**CTHT_0018170 26S proteasome regulatory subunit RPN2 in Chaetomium thermophilum [G0S2R3]**

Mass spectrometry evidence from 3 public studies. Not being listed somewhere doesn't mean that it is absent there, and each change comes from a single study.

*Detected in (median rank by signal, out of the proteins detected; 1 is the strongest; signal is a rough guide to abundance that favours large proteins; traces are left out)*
- mycelium  rank 640 of 3700 (1 study)
- cultured cells  rank 980 of 5000 (1 study)

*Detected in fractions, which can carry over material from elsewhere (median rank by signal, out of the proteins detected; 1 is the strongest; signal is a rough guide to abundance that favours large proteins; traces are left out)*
- cultured cells, high-molecular-weight SEC fractions  rank 180 of 3000 (1 study)